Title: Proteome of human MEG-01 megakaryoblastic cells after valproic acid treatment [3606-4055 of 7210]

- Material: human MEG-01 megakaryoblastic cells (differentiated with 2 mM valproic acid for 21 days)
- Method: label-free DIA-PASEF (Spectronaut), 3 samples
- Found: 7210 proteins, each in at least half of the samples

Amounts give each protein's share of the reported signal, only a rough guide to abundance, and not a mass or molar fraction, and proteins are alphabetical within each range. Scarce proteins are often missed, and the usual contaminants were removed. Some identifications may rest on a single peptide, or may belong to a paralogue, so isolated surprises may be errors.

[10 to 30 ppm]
- AAAS
- ABCB8
- ACAP1
- ACOT11
- ACP6
- ACYP1
- ADAM9
- ADNP
- AFG2A
- AGAP2
- AHCTF1
- AIDA
- ALDH3A2
- ALG1
- ALG11
- ALG2
- ANKZF1
- ANTXR2
- AP3S1
- APLP2
- ARAP1
- ARFIP2
- ARHGEF12
- ARID1B
- ARID3A
- ARID3B
- ARL6
- ARMC1
- ARMC6
- ARSB
- ASCC1
- ATG16L1
- ATG7
- ATL2
- ATP1A3
- ATP8A1
- AVL9
- B3GAT3
- B3GNT2
- BIN3
- BIRC6
- BMI1
- BMP6
- BNIP2
- BNIP3L
- BORCS5
- BPNT2
- BRAF
- BRAP
- BRMS1L
- BTAF1
- BTD
- BTN3A3
- C8orf33
- C9orf78
- CAMK1
- CARD16
- CCDC137
- CCM2
- CCNYL1
- CD6
- CD70
- CD82
- CDC123
- CDC42BPB
- CDK13
- CDKN2C
- CEACAM1
- CELF1
- CENPA
- CGGBP1
- CHAMP1
- CHCHD7
- CHD1
- CLP1
- CNBP
- CNOT11
- CNOT6L
- COG2
- COG5
- COX15
- COX6A1
- CPSF4
- CRBN
- CRTAP
- CSNK1G3
- CTDSP1
- CTDSPL2
- CTNNB1
- DCAF12L1
- DDX20
- DDX50
- DENND4A
- DENND4C
- DES
- DHRS2
- DHRS7B
- DHX29
- DHX36
- DHX37
- DHX40
- DHX57
- DIMT1
- DIS3L2
- DMAC1
- DNAAF10
- DNAJC13
- DNAJC5
- DPCD
- DPY19L1
- EARS2
- EFR3A
- EI24
- ELAVL2
- ELAVL4
- ELOVL1
- ELOVL7
- ELP1
- ELP3
- ERGIC3
- ERI1
- ERO1B
- EXOC1
- EXOC6
- EXT2
- FAM117A
- FAM120B
- FAM89A
- FBXW9
- FCF1
- FDFT1
- FDPS
- FER
- FMNL1
- FNBP1L
- FNDC3A
- FOXJ3
- GALC
- GALNT2
- GALT
- GATA1
- GBE1
- GBP3
- GFI1B
- GGA1
- GID8
- GIPC3
- GLE1
- GLMN
- GNPAT
- GOLGA2
- GOLGA4
- GOSR2
- GPALPP1
- GPN1
- GPX4
- GSK3B
- GSTT1
- GTF3C3
- GTPBP10
- GYPC
- HARS2
- HDDC2
- HEATR3
- HECTD3
- HELZ
- HERC4
- HLA-DQB1
- HLA-DRA
- HOOK3
- HS1BP3
- HSCB
- HSDL1
- IFI35
- IGF1R
- IGFBP2
- ILKAP
- INTS5
- IRAK4
- IRF2BP1
- ITGA4
- ITSN2
- JPT2
- KIDINS220
- KIFC1
- KLHL18
- KRIT1
- KYNU
- L3HYPDH
- LAMB1
- LAMTOR4
- LARP7
- LETMD1
- LIG4
- LMBR1
- LMCD1
- LRCH1
- LRSAM1
- LRWD1
- LSM14A
- LTBP1
- LYRM4
- MAP1A
- MAP1LC3B2/MAP1LC3B
- MAPK10
- MATK
- MBOAT2
- MCFD2
- MCRIP1
- MCUR1
- MEAK7
- MECP2
- MED25
- MEF2C
- METTL1
- METTL15
- MFF
- MGME1
- MICAL1
- MICAL2
- MICAL3
- MIDEAS
- MMAB
- MON2
- MORC2
- MPC1
- MPG
- MPIG6B
- MPRIP
- MROH2B
- MRPL43
- MRPL51
- MRPL54
- MRPL55
- MRPS10
- MT-ND1
- MTR
- MTRES1
- NBN
- NDC1
- NDRG3
- NDUFA2
- NDUFS6
- NEBL
- NECAP1
- NECTIN1
- NEDD4L
- NFE2
- NFKB2
- NFS1
- NIF3L1
- NIP7
- NME3
- NOL7
- NOM1
- NOP53
- NOTCH2
- NOVA2
- NR2C2
- NRP1
- NT5DC1
- NT5DC3
- NUCKS1
- NUDT16
- NXF1
- OTULINL
- PARP10
- PAWR
- PBX2
- PCYOX1
- PDZD11
- PHAX
- PHKB
- PI4K2B
- PIEZO1
- PIGK
- PIGS
- PIH1D1
- PIK3C3
- PIK3CA
- PINX1
- PIP4K2A
- PLA2G15
- PLCB4
- PLEKHA5
- PNPLA2
- POLB
- POLR2D
- PPFIA1
- PPID
- PPP1R10
- PPP1R11
- PPP2R5A
- PRKRA
- PSEN1
- PSPH
- PTPN2
- PUS7
- PVR
- PWP1
- RAB33A
- RAB4B
- RAB9A
- RABGGTB
- RAD21
- RAD23A
- RAMAC
- RAP2A
- RASAL3
- RBBP6
- RBIS
- RBM15B
- RBM34
- RCN2
- RDH14
- RFC5
- RHEB
- RHOF
- RING1
- RMC1
- RNF126
- RNF2
- RPL37
- RPL39/RPL39P5
- RPP14
- RRP8
- RUFY3
- RWDD1
- SAMD1
- SAMD4B
- SAP18
- SBNO2
- SCAF1
- SCAF11
- SCARB2
- SCYL1
- SDF2L1
- SEC24A
- SELPLG
- SENP3
- SFT2D2
- SGPL1
- SHANK3
- SHC1
- SIN3A
- SLC25A21
- SLC29A1
- SLC30A3
- SLC35E1
- SLC35F6
- SLC5A6
- SLFN11
- SLFN14
- SMAP
- SMARCB1
- SMARCD3
- SMC2
- SMC4
- SMS
- SNRNP27
- SORBS1
- SPG21
- SPIN1
- SPINT2
- SRGN
- SSBP2
- ST6GAL1
- STAMBP
- STARD3
- STARD7
- STAU1
- STC1
- STK39
- SURF6
- SV2A
- SYNJ2
- TACC2
- TAMM41
- TANC1
- TAPT1
- TARBP2
- TATDN1
- TBC1D24
- TBC1D5
- TBC1D9B
- TBCEL
- TCTN3
- TDRD12
- TFB1M
- TFCP2
- TGFB1
- TGFBRAP1
- THEM6
- TIMM9
- TM6SF1
- TMED8
- TMEM126B
- TMEM165
- TMEM168
- TMEM214
- TMEM237
- TOM1
- TOX4
- TP53
- TRAM2
- TRIM14
- TRIP11
- TRMT6
- TTC39C
- TTC4
- TWF1
- TXNIP
- TXNL4A
- TXNRD2
- TYK2
- UBAP2
- UBE2G2
- UBE2J1
- UBXN6
- UNG
- UQCRH
- URI1
- UVRAG
- VAV3
- VPS26B
- VPS28
- VPS36
- VPS39
- VPS50
- VPS51
- VPS52
- VPS8
- VTI1A
- VWDE
- WDR11
- WDR13
- WDR70
- WDR77
- XPO6
- YKT6
- YOD1
- YTHDC2
- YTHDF1
- ZCCHC17
- ZCCHC3
- ZNF22
- ZNF24
- ZNF384
- ZNRD2
- ZW10